RFC1 – Replication factor C subunit 1 in Sus scrofa

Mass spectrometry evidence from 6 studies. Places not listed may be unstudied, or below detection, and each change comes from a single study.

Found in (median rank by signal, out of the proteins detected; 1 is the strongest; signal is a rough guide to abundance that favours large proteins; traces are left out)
• ileal contents — no. 150 of 270 (1 study)
• granulosa cells — no. 1900 of 3100 (1 study)
• pancreatic ductal organoids — no. 4100 of 8300 (1 study)
• pancreas — no. 4100 of 6500 (2 studies)

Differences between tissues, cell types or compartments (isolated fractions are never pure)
• gastrointestinal mucus of adult pig; jejunum vs proximal colon: 1.3-fold lower (n=3)